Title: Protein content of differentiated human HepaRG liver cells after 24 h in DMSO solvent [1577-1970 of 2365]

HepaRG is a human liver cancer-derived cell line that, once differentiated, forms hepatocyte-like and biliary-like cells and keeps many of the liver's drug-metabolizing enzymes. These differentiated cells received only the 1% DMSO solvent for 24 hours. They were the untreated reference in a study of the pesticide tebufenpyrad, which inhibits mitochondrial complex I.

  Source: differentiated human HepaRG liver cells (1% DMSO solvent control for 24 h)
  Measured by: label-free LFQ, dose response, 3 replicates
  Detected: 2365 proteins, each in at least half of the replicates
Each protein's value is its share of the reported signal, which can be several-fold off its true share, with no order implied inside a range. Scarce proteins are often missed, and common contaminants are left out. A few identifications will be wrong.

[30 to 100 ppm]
  L-aminoadipate-semialdehyde dehydrogenase-phosphopantetheinyl transferase (AASDHPPT)
  ATP-dependent translocase ABCB1 (ABCB1)
  Mitochondrial potassium channel ATP-binding subunit (ABCB8)
  ATP-binding cassette sub-family F member 2 (ABCF2)
  sn-1-specific diacylglycerol lipase ABHD11 (ABHD11)
  Acyl-CoA dehydrogenase family member 10 (ACAD10)
  Golgi resident protein GCP60 (ACBD3)
  Malonate--CoA ligase ACSF3, mitochondrial (ACSF3)
  Proteasomal ubiquitin receptor ADRM1 (ADRM1)
  Adenylosuccinate synthetase isozyme 1 (ADSS1)
  1-acyl-sn-glycerol-3-phosphate acyltransferase beta (AGPAT2)
  Alkyldihydroxyacetonephosphate synthase, peroxisomal (AGPS)
  Androgen-induced gene 1 protein (AIG1)
  A-kinase anchor protein 1, mitochondrial (AKAP1)
  Aldo-keto reductase family 1 member C4 (AKR1C4)
  Delta-1-pyrroline-5-carboxylate synthase (ALDH18A1)
  Acidic leucine-rich nuclear phosphoprotein 32 family member E (ANP32E)
  AP-1 complex subunit mu-1 (AP1M1)
  AP-2 complex subunit alpha-2 (AP2A2)
  AP-3 complex subunit delta-1 (AP3D1)
  AP-3 complex subunit mu-1 (AP3M1)
  DCC-interacting protein 13-beta (APPL2)
  ADP-ribosylation factor-like protein 2 (ARL2)
  ADP-ribosylation factor-like protein 8A (ARL8A)
  Armadillo repeat-containing protein 1 (ARMC1)
  Arylsulfatase A (ARSA)
  Endoplasmic reticulum transmembrane helix translocase (ATP13A1)
  Sodium/potassium-transporting ATPase subunit beta-3 (ATP1B3)
  V-type proton ATPase subunit H (ATP6V1H)
  Ataxin-10 (ATXN10)
  BAG family molecular chaperone regulator 2 (BAG2)
  Large proline-rich protein BAG6 (BAG6)
  Branched-chain alpha-ketoacid dehydrogenase kinase (BCKDK)
  Mitochondrial chaperone BCS1 (BCS1L)
  D-beta-hydroxybutyrate dehydrogenase, mitochondrial (BDH1)
  BH3-interacting domain death agonist (BID)
  Myc box-dependent-interacting protein 1 (BIN1)
  eIF5-mimic protein 1 (BZW2)
  Adenylyl cyclase-associated protein 2 (CAP2)
  Caspase-1 (CASP1)
  Cell cycle and apoptosis regulator protein 2 (CCAR2)
  Coiled-coil domain-containing protein 124 (CCDC124)
  CD2-associated protein (CD2AP)
  Cyclin-dependent kinase 5 (CDK5)
  CUGBP Elav-like family member 1 (CELF1)
  Chromodomain-helicase-DNA-binding protein 4 (CHD4)
  Choline dehydrogenase, mitochondrial (CHDH)
  Cysteine and histidine-rich domain-containing protein 1 (CHORDC1)
  Probable cytosolic iron-sulfur protein assembly protein CIAO1 (CIAO1)
  CDGSH iron-sulfur domain-containing protein 2 (CISD2)
  Creatine kinase B-type (CKB)
  Clathrin interactor 1 (CLINT1)
  Methylosome subunit pICln (CLNS1A)
  Mitochondrial disaggregase (CLPB)
  ATP-dependent clpX-like chaperone, mitochondrial (CLPX)
  COMM domain-containing protein 2 (COMMD2)
  COMM domain-containing protein 3 (COMMD3)
  COP9 signalosome complex subunit 5 (COPS5)
  COP9 signalosome complex subunit 6 (COPS6)
  COP9 signalosome complex subunit 7a (COPS7A)
  2-methoxy-6-polyprenyl-1,4-benzoquinol methylase, mitochondrial (COQ5)
  Atypical kinase COQ8A, mitochondrial (COQ8A)
  Copine-1 (CPNE1)
  Protein CREG1 (CREG1)
  Casein kinase II subunit alpha' (CSNK2A2)
  C-terminal-binding protein 1 (CTBP1)
  CTP synthase 1 (CTPS1)
  Cullin-4B (CUL4B)
  Sterol 26-hydroxylase, mitochondrial (CYP27A1)
  Cytochrome P450 2A6 (CYP2A6/CYP2A13)
  Cytochrome P450 4F3 (CYP4F3)
  Drebrin-like protein (DBNL)
  m7GpppX diphosphatase (DCPS)
  DCN1-like protein 1 (DCUN1D1)
  Protein DDI1 homolog 2 (DDI2)
  ATP-dependent RNA helicase DDX19A (DDX19A/DDX19B)
  Probable ATP-dependent RNA helicase DDX5 (DDX5)
  Probable ATP-dependent RNA helicase DDX6 (DDX6)
  Protein DEK (DEK)
  DNA fragmentation factor subunit alpha (DFFA)
  Dihydroorotate dehydrogenase (quinone), mitochondrial (DHODH)
  ATP-dependent RNA helicase DHX15 (DHX15)
  Disks large homolog 1 (DLG1)
  Dimethylglycine dehydrogenase, mitochondrial (DMGDH)
  DnaJ homolog subfamily C member 11 (DNAJC11)
  DnaJ homolog subfamily C member 3 (DNAJC3)
  DnaJ homolog subfamily C member 8 (DNAJC8)
  Dynamin-1-like protein (DNM1L)
  Dynamin-2 (DNM2)
  Dolichol-phosphate mannosyltransferase subunit 1 (DPM1)
  Dipeptidyl peptidase 2 (DPP7)
  Protein dpy-30 homolog (DPY30)
  Developmentally-regulated GTP-binding protein 1 (DRG1)
  Dual specificity protein phosphatase 23 (DUSP23)
  Early endosome antigen 1 (EEA1)
  116 kDa U5 small nuclear ribonucleoprotein component (EFTUD2)
  Epidermal growth factor receptor (EGFR)
  Eukaryotic translation initiation factor 2A (EIF2A)
  Translation initiation factor eIF2B subunit gamma (EIF2B3)
  Translation initiation factor eIF2B subunit epsilon (EIF2B5)
  Eukaryotic initiation factor 4A-III (EIF4A3)
  Eukaryotic translation initiation factor 4 gamma 2 (EIF4G2)
  Zinc phosphodiesterase ELAC protein 2 (ELAC2)
  ELAV-like protein 1 (ELAVL1)
  ER membrane protein complex subunit 1 (EMC1)
  ER membrane protein complex subunit 3 (EMC3)
  Echinoderm microtubule-associated protein-like 2 (EML2)
  Echinoderm microtubule-associated protein-like 4 (EML4)
  Ectonucleotide pyrophosphatase/phosphodiesterase family member 1 (ENPP1)
  Nucleoside diphosphate phosphatase ENTPD5 (ENTPD5)
  Band 4.1-like protein 3 (EPB41L3)
  Extended synaptotagmin-2 (ESYT2)
  Exocyst complex component 4 (EXOC4)
  Junctional adhesion molecule A (F11R)
  FAS-associated factor 2 (FAF2)
  Protein NOXP20 (FAM114A1)
  Protein FAM3C (FAM3C)
  FERM, ARHGEF and pleckstrin domain-containing protein 1 (FARP1)
  Phenylalanine--tRNA ligase beta subunit (FARSB)
  Tumor necrosis factor receptor superfamily member 6 (FAS)
  FAST kinase domain-containing protein 5, mitochondrial (FASTKD5)
  L-fucose kinase (FCSK)
  Adrenodoxin, mitochondrial (FDX1)
  Bis(5'-adenosyl)-triphosphatase (FHIT)
  Flotillin-1 (FLOT1)
  Flotillin-2 (FLOT2)
  Fructosamine-3-kinase (FN3K)
  Plasma alpha-L-fucosidase (FUCA2)
  FUN14 domain-containing protein 2 (FUNDC2)
  Ras GTPase-activating protein-binding protein 2 (G3BP2)
  Lysosomal acid glucosylceramidase (GBA1)
  Guanylate-binding protein 1 (GBP1)
  2-amino-3-ketobutyrate coenzyme A ligase, mitochondrial (GCAT)
  Ganglioside-induced differentiation-associated protein 1 (GDAP1)
  Ribosome-releasing factor 2, mitochondrial (GFM2)
  Alpha-galactosidase A (GLA)
  Glycine dehydrogenase (decarboxylating), mitochondrial (GLDC)
  Golgi apparatus protein 1 (GLG1)
  Glutaminase kidney isoform, mitochondrial (GLS)
  Mannose-1-phosphate guanylyltransferase regulatory subunit alpha (GMPPA)
  GMP reductase 1 (GMPR)
  GMP synthase [glutamine-hydrolyzing] (GMPS)
  Guanine nucleotide-binding protein subunit alpha-11 (GNA11)
  Guanine nucleotide-binding protein G(i) subunit alpha-1 (GNAI1)
  Guanine nucleotide-binding protein G(i) subunit alpha-3 (GNAI3)
  Guanine nucleotide-binding protein G(o) subunit alpha (GNAO1)
  Bifunctional UDP-N-acetylglucosamine 2-epimerase/N-acetylmannosamine kinase (GNE)
  Glucosamine-6-phosphate deaminase 1 (GNPDA1)
  Glucosamine 6-phosphate N-acetyltransferase (GNPNAT1)
  N-acetylglucosamine-6-sulfatase (GNS)
  Golgi SNAP receptor complex member 1 (GOSR1)
  COP9 signalosome complex subunit 1 (GPS1)
  G-rich sequence factor 1 (GRSF1)
  Gasdermin-D (GSDMD)
  Gasdermin-E (GSDME)
  Glutathione S-transferase Mu 4 (GSTM4)
  General transcription factor II-I (GTF2I)
  Histone H1.5 (H1-5)
  3-hydroxyanthranilate 3,4-dioxygenase (HAAO)
  Protein deacetylase HDAC6 (HDAC6)
  Heme-binding protein 2 (HEBP2)
  Hepatocyte growth factor-regulated tyrosine kinase substrate (HGS)
  HIG1 domain family member 2A, mitochondrial (HIGD2A)
  High mobility group protein B3 (HMGB3)
  Heme oxygenase 2 (HMOX2)
  Heterogeneous nuclear ribonucleoproteins C1/C2 (HNRNPC/HNRNPCL1/HNRNPCL3/…)
  Heterogeneous nuclear ribonucleoprotein H3 (HNRNPH3)
  Heterogeneous nuclear ribonucleoprotein R (HNRNPR)
  4-hydroxy-2-oxoglutarate aldolase, mitochondrial (HOGA1)
  15-hydroxyprostaglandin dehydrogenase [NAD(+)] (HPGD)
  Serine protease HTRA1 (HTRA1)
  Huntingtin-interacting protein K (HYPK)
  Insulin-degrading enzyme (IDE)
  Cation-independent mannose-6-phosphate receptor (IGF2R)
  Integrin-linked kinase-associated serine/threonine phosphatase 2C (ILKAP)
  Iron-sulfur cluster assembly enzyme ISCU (ISCU)
  Integrin alpha-V (ITGAV)
  Integrin beta-5 (ITGB5)
  Inosine triphosphate pyrophosphatase (ITPA)
  Kinesin light chain 4 (KLC4)
  Importin subunit alpha-3 (KPNA4)
  Trans-3-hydroxy-L-proline dehydratase (L3HYPDH)
  Ragulator complex protein LAMTOR1 (LAMTOR1)
  Ragulator complex protein LAMTOR2 (LAMTOR2)
  Ragulator complex protein LAMTOR3 (LAMTOR3)
  Ragulator complex protein LAMTOR5 (LAMTOR5)
  Delta(14)-sterol reductase LBR (LBR)
  LIM and senescent cell antigen-like-containing domain protein 1 (LIMS1)
  Lipase maturation factor 2 (LMF2)
  Lamin-B1 (LMNB1)
  Acyl-CoA:lysophosphatidylglycerol acyltransferase 1 (LPGAT1)
  Lipoma-preferred partner (LPP)
  Alpha-2-macroglobulin receptor-associated protein (LRPAP1)
  U6 snRNA-associated Sm-like protein LSm2 (LSM2)
  U6 snRNA-associated Sm-like protein LSm6 (LSM6)
  Cation-dependent mannose-6-phosphate receptor (M6PR)
  ADP-ribose glycohydrolase MACROD1 (MACROD1)
  Lysosomal alpha-mannosidase (MAN2B1)
  E3 ubiquitin-protein ligase MARCHF5 (MARCHF5)
  Myristoylated alanine-rich C-kinase substrate (MARCKS)
  Methionine--tRNA ligase, cytoplasmic (MARS1)
  Mitochondrial antiviral-signaling protein (MAVS)
  Enoyl-[acyl-carrier-protein] reductase, mitochondrial (MECR)
  Protein MEMO1 (MEMO1)
  Mitochondrial fission factor (MFF)
  Methylmalonic aciduria type A protein, mitochondrial (MMAA)
  MOB kinase activator 1B (MOB1B/MOB1A)
  Double-strand break repair protein MRE11 (MRE11)
  Large ribosomal subunit protein uL1m (MRPL1)
  Large ribosomal subunit protein uL13m (MRPL13)
  Large ribosomal subunit protein uL15m (MRPL15)
  Large ribosomal subunit protein bL21m (MRPL21)
  Large ribosomal subunit protein uL24m (MRPL24)
  Large ribosomal subunit protein bL28m (MRPL28)
  Large ribosomal subunit protein uL3m (MRPL3)
  Large ribosomal subunit protein mL37 (MRPL37)
  Large ribosomal subunit protein mL38 (MRPL38)
  Large ribosomal subunit protein mL39 (MRPL39)
  Large ribosomal subunit protein mL44 (MRPL44)
  Large ribosomal subunit protein mL46 (MRPL46)
  Large ribosomal subunit protein uL29m (MRPL47)
  Large ribosomal subunit protein mL48 (MRPL48)
  Large ribosomal subunit protein mL49 (MRPL49)
  Large ribosomal subunit protein mL62 (MRPL58)
  Small ribosomal subunit protein uS11m (MRPS11)
  Small ribosomal subunit protein uS14m (MRPS14)
  Small ribosomal subunit protein mS40 (MRPS18B)
  Small ribosomal subunit protein uS2m (MRPS2)
  Small ribosomal subunit protein bS1m (MRPS28)
  Large ribosomal subunit protein mL65 (MRPS30)
  Small ribosomal subunit protein mS34 (MRPS34)
  Small ribosomal subunit protein uS5m (MRPS5)
  Small ribosomal subunit protein uS9m (MRPS9)
  Ribosome-recycling factor, mitochondrial (MRRF)
  Translation initiation factor IF-2, mitochondrial (MTIF2)
  Diphosphomevalonate decarboxylase (MVD)
  NAD kinase 2, mitochondrial (NADK2)
  NEDD8-activating enzyme E1 regulatory subunit (NAE1)
  Alpha-N-acetylgalactosaminidase (NAGA)
  N-acetyl-D-glucosamine kinase (NAGK)
  ATP-dependent (S)-NAD(P)H-hydrate dehydratase (NAXD)
  Nuclear cap-binding protein subunit 1 (NCBP1)
  NADH dehydrogenase [ubiquinone] 1 alpha subcomplex subunit 7 (NDUFA7)
  NADH dehydrogenase [ubiquinone] 1 alpha subcomplex assembly factor 3 (NDUFAF3)
  NADH dehydrogenase [ubiquinone] 1 beta subcomplex subunit 6 (NDUFB6)
  Nuclear factor 1 C-type (NFIC/NFIA)
  Na(+)/H(+) exchange regulatory cofactor NHE-RF2 (NHERF2)
  NIF3-like protein 1 (NIF3L1)
  Glycylpeptide N-tetradecanoyltransferase 1 (NMT1)
  Nuclear protein localization protein 4 homolog (NPLOC4)
  Ribosyldihydronicotinamide dehydrogenase [quinone] (NQO2)
  5'(3')-deoxyribonucleotidase, cytosolic type (NT5C)
  Cytosolic purine 5'-nucleotidase (NT5C2)
  Cancer-related nucleoside-triphosphatase (NTPCR)
  5-oxoprolinase (OPLAH)
  Oxysterol-binding protein 1 (OSBP)
  Oxysterol-binding protein-related protein 1 (OSBPL1A)
  Mitochondrial inner membrane protein OXA1L (OXA1L)
  Serine/threonine-protein kinase OSR1 (OXSR1)
  Polyadenylate-binding protein-interacting protein 1 (PAIP1)
  Serine/threonine-protein kinase PAK 2 (PAK2/PAK3)
  Bifunctional 3'-phosphoadenosine 5'-phosphosulfate synthase 1 (PAPSS1)
  Choline-phosphate cytidylyltransferase A (PCYT1A)
  Programmed cell death protein 10 (PDCD10)
  2',5'-phosphodiesterase 12 (PDE12)
  [Pyruvate dehydrogenase [acetyl-transferring]]-phosphatase 1, mitochondrial (PDP1)
  Pyruvate dehydrogenase phosphatase regulatory subunit, mitochondrial (PDPR)
  Peroxisomal membrane protein 11B (PEX11B)
  Phosphoribosylformylglycinamidine synthase (PFAS)
  Prefoldin subunit 6 (PFDN6)
  Phosphatidylinositol 4-kinase alpha (PI4KA)
  Phosphatidylinositol 4-phosphate 3-kinase C2 domain-containing subunit alpha (PIK3C2A)
  Multifunctional procollagen lysine hydroxylase and glycosyltransferase LH3 (PLOD3)
  Plexin-B2 (PLXNB2)
  Phosphomannomutase 2 (PMM2)
  Polyribonucleotide nucleotidyltransferase 1, mitochondrial (PNPT1)
  Polymerase delta-interacting protein 2 (POLDIP2)
  Protein phosphatase 1A (PPM1A)
  Serine/threonine-protein phosphatase 2A 56 kDa regulatory subunit delta isoform (PPP2R5D/PPP2R5C)
  Serine/threonine-protein phosphatase 6 catalytic subunit (PPP6C)
  Peroxiredoxin-4 (PRDX4)
  Guanine nucleotide-exchange factor SEC12 (PREB)
  5'-AMP-activated protein kinase subunit gamma-1 (PRKAG1)
  Interferon-inducible double-stranded RNA-dependent protein kinase activator A (PRKRA)
  Protein arginine N-methyltransferase 1 (PRMT1)
  Protein arginine N-methyltransferase 5 (PRMT5)
  Pre-mRNA-processing-splicing factor 8 (PRPF8)
  Proteasome subunit beta type-9 (PSMB9)
  Proteasome activator complex subunit 3 (PSME3)
  Small ribosomal subunit protein mS39 (PTCD3)
  Prostaglandin reductase 3 (PTGR3)
  Poly(U)-binding-splicing factor PUF60 (PUF60)
  Transcriptional regulator protein Pur-beta (PURB)
  Nicotinate-nucleotide pyrophosphorylase [carboxylating] (QPRT)
  Ras-related protein Rab-35 (RAB35)
  Ras-related protein Rab-5B (RAB5B)
  RNA-binding protein 3 (RBM3)
  RNA-binding protein 39 (RBM39)
  RNA-binding motif protein, X chromosome (RBMX/RBMXL2)
  Reticulocalbin-2 (RCN2)
  Oligoribonuclease, mitochondrial (REXO2)
  GTP-binding protein Rheb (RHEB)
  Mitochondrial Rho GTPase 2 (RHOT2)
  Regulator of microtubule dynamics protein 3 (RMDN3)
  Ribonuclease T2 (RNASET2)
  Replication protein A 70 kDa DNA-binding subunit (RPA1)
  Replication protein A 32 kDa subunit (RPA2)
  Replication protein A 14 kDa subunit (RPA3)
  Ribulose-phosphate 3-epimerase (RPE)
  Regulation of nuclear pre-mRNA domain-containing protein 1B (RPRD1B)
  Ras-related protein R-Ras (RRAS)
  RNA 3'-terminal phosphate cyclase (RTCA)
  NAD(P)H oxidoreductase RTN4IP1, mitochondrial (RTN4IP1)
  SUMO-activating enzyme subunit 1 (SAE1)
  Sarcosine dehydrogenase, mitochondrial (SARDH)
  Protein SCO2 homolog, mitochondrial (SCO2)
  Protein scribble homolog (SCRIB)
  N-terminal kinase-like protein (SCYL1)
  Syntenin-1 (SDCBP)
  Epimerase family protein SDR39U1 (SDR39U1)
  Protein transport protein Sec23B (SEC23B)
  Protein transport protein Sec24A (SEC24A)
  Protein transport protein Sec24D (SEC24D)
  Protein sel-1 homolog 1 (SEL1L)
  Septin-10 (SEPTIN10)
  Septin-8 (SEPTIN8)
  Alpha-1-antichymotrypsin (SERPINA3)
  Serpin H1 (SERPINH1)
  Splicing factor 3A subunit 3 (SF3A3)
  Splicing factor 3B subunit 1 (SF3B1)
  Splicing factor 3B subunit 3 (SF3B3)
  Shootin-1 (SHTN1)
  Sigma non-opioid intracellular receptor 1 (SIGMAR1)
  Long-chain fatty acid transport protein 2 (SLC27A2)
  Long-chain fatty acid transport protein 3 (SLC27A3)
  Small integral membrane protein 20 (SMIM20)
  Spermine synthase (SMS)
  U2 small nuclear ribonucleoprotein A' (SNRPA1)
  Sorting nexin-12 (SNX12)
  Sorting nexin-2 (SNX2)
  Signal recognition particle subunit SRP72 (SRP72)
  FACT complex subunit SSRP1 (SSRP1)
  Signal transducing adapter molecule 1 (STAM)
  Stromal interaction molecule 1 (STIM1)
  Syntaxin-7 (STX7)
  Syntaxin-binding protein 3 (STXBP3)
  FACT complex subunit SPT16 (SUPT16H)
  Sushi domain-containing protein 2 (SUSD2)
  Synapse-associated protein 1 (SYAP1)
  TATA-binding protein-associated factor 2N (TAF15)
  Threonine--tRNA ligase, mitochondrial (TARS2)
  Deoxyribonuclease TATDN1 (TATDN1)
  Tax1-binding protein 3 (TAX1BP3)
  Tubulin-folding cofactor B (TBCB)
  Tissue factor pathway inhibitor (TFPI)
  Threonine synthase-like 1 (THNSL1)
  Tight junction protein 2 (TJP2)
  Thymidine kinase 2, mitochondrial (TK2)
  Talin-2 (TLN2)
  Delta(14)-sterol reductase TM7SF2 (TM7SF2)
  Transmembrane 9 superfamily member 2 (TM9SF2)
  Protein kish-A (TMEM167A)
  Transmembrane protein 43 (TMEM43)
  Lamina-associated polypeptide 2, isoforms beta/gamma (TMPO)
  Thioredoxin-related transmembrane protein 2 (TMX2)
  Thioredoxin-related transmembrane protein 4 (TMX4)
  Tensin-3 (TNS3)
  DNA topoisomerase 1 (TOP1)
  Tumor protein D52 (TPD52)
  Tropomyosin alpha-1 chain (TPM1)
  Tropomyosin alpha-4 chain (TPM4)
  Tripeptidyl-peptidase 2 (TPP2)
  CCA tRNA nucleotidyltransferase 1, mitochondrial (TRNT1)
  Twinfilin-2 (TWF2)
  UDP-N-acetylhexosamine pyrophosphorylase (UAP1)
  NEDD8-activating enzyme E1 catalytic subunit (UBA3)
  Ubiquitin-like modifier-activating enzyme 5 (UBA5)
  Ubiquitin-like modifier-activating enzyme 6 (UBA6)
  Ubiquitin conjugation factor E4 A (UBE4A)
  Ubiquitin-like domain-containing CTD phosphatase 1 (UBLCP1)
  UBX domain-containing protein 1 (UBXN1)
  Ubiquitin recognition factor in ER-associated degradation protein 1 (UFD1)
  UDP-glucuronosyltransferase 1A3 (UGT1A3)
  Uridine 5'-monophosphate synthase (UMPS)
  Protein unc-45 homolog A (UNC45A)
  Ubiquinol-cytochrome c reductase complex assembly factor 2 (UQCC2)
  Vesicle-associated membrane protein 8 (VAMP8)
  Synaptic vesicle membrane protein VAT-1 homolog (VAT1)
  Guanine nucleotide exchange factor VAV2 (VAV2)
  Prefoldin subunit 3 (VBP1)
  Vitamin K epoxide reductase complex subunit 1-like protein 1 (VKORC1L1)
  Methylosome protein WDR77 (WDR77)
  5'-3' exoribonuclease 2 (XRN2)
  Synaptobrevin homolog YKT6 (YKT6)